**cya, Bifunctional hemolysin/adenylate cyclase in Bordetella pertussis [P0DKX7]**

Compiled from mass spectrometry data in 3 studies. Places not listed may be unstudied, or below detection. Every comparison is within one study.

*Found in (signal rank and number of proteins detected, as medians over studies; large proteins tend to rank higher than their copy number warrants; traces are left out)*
* cultured cells	#390 of 1400 (3 studies, 32 to 1100)

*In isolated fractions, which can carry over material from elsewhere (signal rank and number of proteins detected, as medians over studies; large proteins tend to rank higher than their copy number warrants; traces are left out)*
* cultured cells, culture medium	#7 of 710 (1 study)

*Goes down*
* hfq deletion vs wild type, both in iron-depleted medium [Bordetella pertussis Tohama I cultured in Steiner-Scholte medium]: 4.6-fold (n=4)
* iron-depleted vs iron-replete medium, wild type [Bordetella pertussis Tohama I cultured in Steiner-Scholte medium]: 3.7-fold (n=4)
* iron-depleted vs iron-replete medium, hfq mutant [Bordetella pertussis Tohama I cultured in Steiner-Scholte medium]: 12-fold (n=4)
* JN1 rplN 5'-UTR mutant vs wild type [Bordetella pertussis Tohama I bacterial cells grown in Stainer-Scholte medium]: 370-fold (n=3)
* JN1 rplN 5'-UTR mutant vs wild type [TCA-precipitated culture supernatant of Bordetella pertussis Tohama I grown in Stainer-Scholte medium]: 75-fold (n=3)
* 50 mM MgSO4 modulating conditions vs non-modulating conditions, in wild type [Bordetella pertussis Tohama I cells grown in Stainer-Scholte medium]: 6.6-fold (n=5)